Shikimate dehydrogenase (NADP(+)) (aroE) in Pseudomonas putida

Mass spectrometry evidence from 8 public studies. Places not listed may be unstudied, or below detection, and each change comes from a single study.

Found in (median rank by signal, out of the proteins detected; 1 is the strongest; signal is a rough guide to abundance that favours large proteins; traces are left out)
- cultured cells; no. 1200 of 2100 (8 studies, middle half 980 to 1300)

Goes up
- Pseudomonas putida KT2440 cells; 50 uM PQQ vs DMSO, start-phase culture: 1.6-fold (n=4)

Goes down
- Pseudomonas putida KT2440 strain HGL0640 cultured in M9 glucose medium; isoprenol vs no isoprenol: 1.6-fold (n=3)